Title: Drosophila melanogaster CG3792 Mannose-P-dolichol utilization defect 1 protein homolog

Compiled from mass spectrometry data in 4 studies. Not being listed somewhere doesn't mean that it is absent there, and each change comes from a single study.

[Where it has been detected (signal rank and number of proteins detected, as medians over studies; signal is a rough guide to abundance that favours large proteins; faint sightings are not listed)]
• midgut | #930 of 2400 (1 study)
• testis | #3300 of 5700 (1 study)

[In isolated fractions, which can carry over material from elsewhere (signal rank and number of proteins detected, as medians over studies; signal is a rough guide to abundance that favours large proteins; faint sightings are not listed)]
• S2 cells, lipid droplets | #770 of 4100 (1 study)

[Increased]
• Lsp2 knockdown vs control, in Drosophila melanogaster prepupae: 1.8× (n=6)